## Proteome of human primary subgalear fibroblasts [1-304 of 8832]

Fibroblasts were grown out from non-tumorous subgaleal connective tissue removed during neurosurgery and cultured at low passage in serum-containing medium. They serve as normal fibroblasts for comparison with fibroblasts isolated from brain metastases. Whole-cell lysates were analysed by label-free data-independent acquisition mass spectrometry.

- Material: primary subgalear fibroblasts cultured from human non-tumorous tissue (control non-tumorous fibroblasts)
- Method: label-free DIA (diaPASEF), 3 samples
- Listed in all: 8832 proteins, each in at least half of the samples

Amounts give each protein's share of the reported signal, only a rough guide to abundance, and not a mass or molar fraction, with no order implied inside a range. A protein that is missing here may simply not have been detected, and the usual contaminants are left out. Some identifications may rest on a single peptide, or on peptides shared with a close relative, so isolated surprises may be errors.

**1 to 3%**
- VIM (Vimentin)

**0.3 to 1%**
- ACTB (Actin, cytoplasmic 1)
- ACTG1 (Actin, cytoplasmic 2)
- AHNAK (Neuroblast differentiation-associated protein AHNAK)
- ANXA1 (Annexin A1)
- ANXA2 (Annexin A2)
- ANXA5 (Annexin A5)
- BASP1 (Brain acid soluble protein 1)
- EEF1A1 (Elongation factor 1-alpha 1)
- ENO1 (Alpha-enolase)
- FLNA (Filamin-A)
- GAPDH (Glyceraldehyde-3-phosphate dehydrogenase)
- H2AC11/H2AC12/H2AC14/… (Histone H2A type 1)
- H4C1 (Histone H4)
- HSPA8 (Heat shock cognate 71 kDa protein)
- HSPB6 (Heat shock protein beta-6)
- LDHA (L-lactate dehydrogenase A chain)
- LMNA (Prelamin-A/C)
- PFN1 (Profilin-1)
- PKM (Pyruvate kinase PKM)
- PPIA (Peptidyl-prolyl cis-trans isomerase A)
- RTN4 (Reticulon-4)
- TUBA1B (Tubulin alpha-1B chain)
- TUBB (Tubulin beta chain)
- TUBB4B (Tubulin beta-4B chain)
- TXN (Thioredoxin)
- YWHAB (14-3-3 protein beta/alpha)

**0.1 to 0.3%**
- ACTBL2 (Beta-actin-like protein 2)
- ACTN1 (Alpha-actinin-1)
- ACTN4 (Alpha-actinin-4)
- AHNAK2 (Protein AHNAK2)
- AKAP12 (A-kinase anchor protein 12)
- AKR1B1 (Aldo-keto reductase family 1 member B1)
- AKR1C1 (Aldo-keto reductase family 1 member C1)
- ANXA4 (Annexin A4)
- ANXA6 (Annexin A6)
- ARF3 (ADP-ribosylation factor 3)
- ARF4 (ADP-ribosylation factor 4)
- ARHGDIA (Rho GDP-dissociation inhibitor 1)
- ARPC4 (Actin-related protein 2/3 complex subunit 4)
- ATP5F1A (ATP synthase F(1) complex subunit alpha, mitochondrial)
- ATP5F1B (ATP synthase F(1) complex subunit beta, mitochondrial)
- CALD1 (Caldesmon)
- CALM1/CALM2/CALM3 (Calmodulin-1)
- CALR (Calreticulin)
- CAP1 (Adenylyl cyclase-associated protein 1)
- CAPNS1 (Calpain small subunit 1)
- CAPZA1 (F-actin-capping protein subunit alpha-1)
- CAV1 (Caveolin-1)
- CAVIN1 (Caveolae-associated protein 1)
- CD63 (CD63 antigen)
- CD81 (CD81 antigen)
- CDC42 (Cell division control protein 42 homolog)
- CFL1 (Cofilin-1)
- CKB (Creatine kinase B-type)
- CLIC1 (Chloride intracellular channel protein 1)
- CLIC4 (Chloride intracellular channel protein 4)
- CLTC (Clathrin heavy chain 1)
- COL6A3 (Collagen alpha-3(VI) chain)
- CRYAB (Alpha-crystallin B chain)
- CSTB (Cystatin-B)
- CTSB (Cathepsin B)
- CTSD (Cathepsin D)
- CYB5R3 (NADH-cytochrome b5 reductase 3)
- DPYSL2 (Dihydropyrimidinase-related protein 2)
- EEF2 (Elongation factor 2)
- FABP3 (Fatty acid-binding protein, heart)
- FASN (Fatty acid synthase)
- FLNB (Filamin-B)
- FLNC (Filamin-C)
- G6PD (Glucose-6-phosphate 1-dehydrogenase)
- GARS1 (Glycine--tRNA ligase)
- GNG12 (Guanine nucleotide-binding protein G(I)/G(S)/G(O) subunit gamma-12)
- GPNMB (Transmembrane glycoprotein NMB)
- GSTO1 (Glutathione S-transferase omega-1)
- GSTP1 (Glutathione S-transferase P)
- H1-3 (Histone H1.3)
- H1-5 (Histone H1.5)
- H2BC12/H2BC12L/H2BC5/… (Histone H2B type 1-K)
- H3-3A (Histone H3.3)
- HNRNPA2B1 (Heterogeneous nuclear ribonucleoproteins A2/B1)
- HNRNPC (Heterogeneous nuclear ribonucleoproteins C1/C2)
- HNRNPK (Heterogeneous nuclear ribonucleoprotein K)
- HSP90AB1 (Heat shock protein HSP 90-beta)
- HSP90B1 (Endoplasmin)
- HSPA1A/HSPA1B (Heat shock 70 kDa protein 1A)
- HSPA2 (Heat shock-related 70 kDa protein 2)
- HSPA5 (Endoplasmic reticulum chaperone BiP)
- HSPB1 (Heat shock protein beta-1)
- HTRA1 (Serine protease HTRA1)
- KPNB1 (Importin subunit beta-1)
- LAMP1 (Lysosome-associated membrane glycoprotein 1)
- LAMP2 (Lysosome-associated membrane glycoprotein 2)
- LASP1 (LIM and SH3 domain protein 1)
- LDHB (L-lactate dehydrogenase B chain)
- LGALS1 (Galectin-1)
- LGALS3 (Galectin-3)
- MAP1B (Microtubule-associated protein 1B)
- MAP4 (Microtubule-associated protein 4)
- MARCKS (Myristoylated alanine-rich C-kinase substrate)
- MDH1 (Malate dehydrogenase, cytoplasmic)
- MDH2 (Malate dehydrogenase, mitochondrial)
- MIF (Macrophage migration inhibitory factor)
- MSN (Moesin)
- MVP (Major vault protein)
- MYH10 (Myosin-10)
- MYH9 (Myosin-9)
- MYOF (Myoferlin)
- NME2 (Nucleoside diphosphate kinase B)
- NQO1 (NAD(P)H dehydrogenase [quinone] 1)
- NT5E (5'-nucleotidase)
- P4HB (Protein disulfide-isomerase)
- PCBP1 (Poly(rC)-binding protein 1)
- PDIA3 (Protein disulfide-isomerase A3)
- PDIA6 (Protein disulfide-isomerase A6)
- PGAM1 (Phosphoglycerate mutase 1)
- PGK1 (Phosphoglycerate kinase 1)
- PHGDH (D-3-phosphoglycerate dehydrogenase)
- PHPT1 (14 kDa phosphohistidine phosphatase)
- PLEC (Plectin)
- PLIN3 (Perilipin-3)
- PLS3 (Plastin-3)
- POTEI (POTE ankyrin domain family member I)
- PPIB (Peptidyl-prolyl cis-trans isomerase B)
- PRDX1 (Peroxiredoxin-1)
- PRDX2 (Peroxiredoxin-2)
- PRDX3 (Thioredoxin-dependent peroxide reductase, mitochondrial)
- PRDX5 (Peroxiredoxin-5, mitochondrial)
- PRDX6 (Peroxiredoxin-6)
- PSAP (Prosaposin)
- PTGIS (Prostacyclin synthase)
- PYGB (Glycogen phosphorylase, brain form)
- RAB1B (Ras-related protein Rab-1B)
- RAB7A (Ras-related protein Rab-7a)
- RDX (Radixin)
- RNH1 (Ribonuclease inhibitor)
- RPL4 (Large ribosomal subunit protein uL4)
- RPLP0 (Large ribosomal subunit protein uL10)
- RPN1 (Dolichyl-diphosphooligosaccharide--protein glycosyltransferase subunit 1)
- RPS12 (Small ribosomal subunit protein eS12)
- RPS14 (Small ribosomal subunit protein uS11)
- RPS16 (Small ribosomal subunit protein uS9)
- RPS18 (Small ribosomal subunit protein uS13)
- RPS27A (Ubiquitin-ribosomal protein eS31 fusion protein)
- RPS4X (Small ribosomal subunit protein eS4, X isoform)
- RPS5 (Small ribosomal subunit protein uS7)
- RPS7 (Small ribosomal subunit protein eS7)
- RPS9 (Small ribosomal subunit protein uS4)
- RPSA (Small ribosomal subunit protein uS2)
- S100A11 (Protein S100-A11)
- S100A4 (Protein S100-A4)
- S100A6 (Protein S100-A6)
- SEPTIN2 (Septin-2)
- SERPINH1 (Serpin H1)
- SLC25A5 (ADP/ATP translocase 2)
- SOD2 (Superoxide dismutase [Mn], mitochondrial)
- TAGLN (Transgelin)
- TAGLN2 (Transgelin-2)
- TKT (Transketolase)
- TLN1 (Talin-1)
- TPI1 (Triosephosphate isomerase)
- TPM2 (Tropomyosin beta chain)
- TPM3 (Tropomyosin alpha-3 chain)
- TUBB2A (Tubulin beta-2A chain)
- TUBB6 (Tubulin beta-6 chain)
- TXNRD1 (Thioredoxin reductase 1, cytoplasmic)
- UBA1 (Ubiquitin-like modifier-activating enzyme 1)
- UGDH (UDP-glucose 6-dehydrogenase)
- VAT1 (Synaptic vesicle membrane protein VAT-1 homolog)
- VCL (Vinculin)
- VCP (Transitional endoplasmic reticulum ATPase)
- YWHAE (14-3-3 protein epsilon)
- YWHAQ (14-3-3 protein theta)
- YWHAZ (14-3-3 protein zeta/delta)
- ZYX (Zyxin)

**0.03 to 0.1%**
- AARS1 (Alanine--tRNA ligase, cytoplasmic)
- ACLY (ATP-citrate synthase)
- ACTA2 (Actin, aortic smooth muscle)
- ACTR3 (Actin-related protein 3)
- ADH5 (Alcohol dehydrogenase class-3)
- ANPEP (Aminopeptidase N)
- AP2A1 (AP-2 complex subunit alpha-1)
- ARHGAP1 (Rho GTPase-activating protein 1)
- ARL6IP5 (PRA1 family protein 3)
- ARPC3 (Actin-related protein 2/3 complex subunit 3)
- ATIC (Bifunctional purine biosynthesis protein ATIC)
- ATP1A1 (Sodium/potassium-transporting ATPase subunit alpha-1)
- ATP1B3 (Sodium/potassium-transporting ATPase subunit beta-3)
- B2M (Beta-2-microglobulin)
- BLVRB (Flavin reductase (NADPH))
- CALU (Calumenin)
- CAPZB (F-actin-capping protein subunit beta)
- CCT3 (T-complex protein 1 subunit gamma)
- CCT4 (T-complex protein 1 subunit delta)
- CD44 (CD44 antigen)
- CD59 (CD59 glycoprotein)
- CKAP4 (Cytoskeleton-associated protein 4)
- CNDP2 (Cytosolic non-specific dipeptidase)
- COL6A1 (Collagen alpha-1(VI) chain)
- COL6A2 (Collagen alpha-2(VI) chain)
- COMT (Catechol O-methyltransferase)
- COPZ1 (Coatomer subunit zeta-1)
- CS (Citrate synthase, mitochondrial)
- CTTN (Src substrate cortactin)
- CYGB (Cytoglobin)
- DDOST (Dolichyl-diphosphooligosaccharide--protein glycosyltransferase 48 kDa subunit)
- DSTN (Destrin)
- DYNC1H1 (Cytoplasmic dynein 1 heavy chain 1)
- EEF1A2 (Elongation factor 1-alpha 2)
- EEF1G (Elongation factor 1-gamma)
- EHD2 (EH domain-containing protein 2)
- EIF4A2 (Eukaryotic initiation factor 4A-II)
- ERP29 (Endoplasmic reticulum resident protein 29)
- ESD (S-formylglutathione hydrolase)
- ESYT1 (Extended synaptotagmin-1)
- ETFA (Electron transfer flavoprotein subunit alpha, mitochondrial)
- FHL1 (Four and a half LIM domains protein 1)
- FKBP10 (Peptidyl-prolyl cis-trans isomerase FKBP10)
- FSCN1 (Fascin)
- FTH1 (Ferritin heavy chain)
- FTL (Ferritin light chain)
- GANAB (Neutral alpha-glucosidase AB)
- GBE1 (1,4-alpha-glucan-branching enzyme)
- GDI2 (Rab GDP dissociation inhibitor beta)
- GLUD1 (Glutamate dehydrogenase 1, mitochondrial)
- GNB2 (Guanine nucleotide-binding protein G(I)/G(S)/G(T) subunit beta-2)
- GOLGA8S/GOLGA8F/GOLGA8G (Golgin subfamily A member 8S)
- GPI (Glucose-6-phosphate isomerase)
- HADHA (Trifunctional enzyme subunit alpha, mitochondrial)
- HADHB (Trifunctional enzyme subunit beta, mitochondrial)
- HLA-B (HLA class I histocompatibility antigen, B alpha chain)
- HM13 (Signal peptide peptidase)
- HNRNPA1 (Heterogeneous nuclear ribonucleoprotein A1)
- HNRNPU (Heterogeneous nuclear ribonucleoprotein U)
- HSD17B12 (Very-long-chain 3-oxoacyl-CoA reductase)
- HSP90AA1 (Heat shock protein HSP 90-alpha)
- HSPA4 (Heat shock 70 kDa protein 4)
- HSPA6 (Heat shock 70 kDa protein 6)
- HSPA9 (Stress-70 protein, mitochondrial)
- HSPD1 (60 kDa heat shock protein, mitochondrial)
- IDH1 (Isocitrate dehydrogenase [NADP] cytoplasmic)
- IPO5 (Importin-5)
- IQGAP1 (Ras GTPase-activating-like protein IQGAP1)
- LMNB1 (Lamin-B1)
- MME (Neprilysin)
- MOXD1 (DBH-like monooxygenase protein 1)
- MYL6 (Myosin light polypeptide 6)
- MYL6B (Myosin light chain 6B)
- MYO1C (Unconventional myosin-Ic)
- NPM1 (Nucleophosmin)
- PARK7 (Parkinson disease protein 7)
- PCBP2 (Poly(rC)-binding protein 2)
- PEBP1 (Phosphatidylethanolamine-binding protein 1)
- PEPD (Xaa-Pro dipeptidase)
- PGLS (6-phosphogluconolactonase)
- PLPP3 (Phospholipid phosphatase 3)
- PPP2R1A (Serine/threonine-protein phosphatase 2A 65 kDa regulatory subunit A alpha isoform)
- PTBP1 (Polypyrimidine tract-binding protein 1)
- RAB2A (Ras-related protein Rab-2A)
- RACK1 (Small ribosomal subunit protein RACK1)
- RAN (GTP-binding nuclear protein Ran)
- RCN1 (Reticulocalbin-1)
- RPL11 (Large ribosomal subunit protein uL5)
- RPL13A (Large ribosomal subunit protein uL13)
- RPL14 (Large ribosomal subunit protein eL14)
- RPL23 (Large ribosomal subunit protein uL14)
- RPL23A (Large ribosomal subunit protein uL23)
- RPL28 (Large ribosomal subunit protein eL28)
- RPL3 (Large ribosomal subunit protein uL3)
- RPL31 (Large ribosomal subunit protein eL31)
- RPL7 (Large ribosomal subunit protein uL30)
- RPL7A (Large ribosomal subunit protein eL8)
- RPN2 (Dolichyl-diphosphooligosaccharide--protein glycosyltransferase subunit 2)
- RPS13 (Small ribosomal subunit protein uS15)
- RPS15 (Small ribosomal subunit protein uS19)
- RPS23 (Small ribosomal subunit protein uS12)
- RPS28 (Small ribosomal subunit protein eS28)
- RPS3 (Small ribosomal subunit protein uS3)
- RPS8 (Small ribosomal subunit protein eS8)
- SCARB2 (Lysosome membrane protein 2)
- SDCBP (Syntenin-1)
- SEC22B (Vesicle-trafficking protein SEC22b)
- SEC23A (Protein transport protein Sec23A)
- SEPTIN7 (Septin-7)
- SERPINB6 (Serpin B6)
- SH3BGRL3 (SH3 domain-binding glutamic acid-rich-like protein 3)
- SLC25A3 (Solute carrier family 25 member 3)
- SPTAN1 (Spectrin alpha chain, non-erythrocytic 1)
- STOM (Stomatin)
- TCP1 (T-complex protein 1 subunit alpha)
- TMED10 (Transmembrane emp24 domain-containing protein 10)
- TPD52L2 (Tumor protein D54)
- TPM4 (Tropomyosin alpha-4 chain)
- TRAP1 (Heat shock protein 75 kDa, mitochondrial)
- TUBB3 (Tubulin beta-3 chain)
- TXNDC5 (Thioredoxin domain-containing protein 5)
- UCHL1 (Ubiquitin carboxyl-terminal hydrolase isozyme L1)
- USP5 (Ubiquitin carboxyl-terminal hydrolase 5)
- VAPA (Vesicle-associated membrane protein-associated protein A)
- VDAC1 (Non-selective voltage-gated ion channel VDAC1)
- WDR1 (WD repeat-containing protein 1)
- YBX1 (Y-box-binding protein 1)
- YWHAG (14-3-3 protein gamma)
- YWHAH (14-3-3 protein eta)

Vimentin leads the list, followed by cytoskeletal actins and tubulins, annexins and glycolytic enzymes, as expected for cultured mesenchymal cells. The small heat shock proteins HSPB6, HSPB1 and alpha-crystallin B rank high, along with S100A4 (fibroblast-specific protein 1) and the collagen chaperone serpin H1.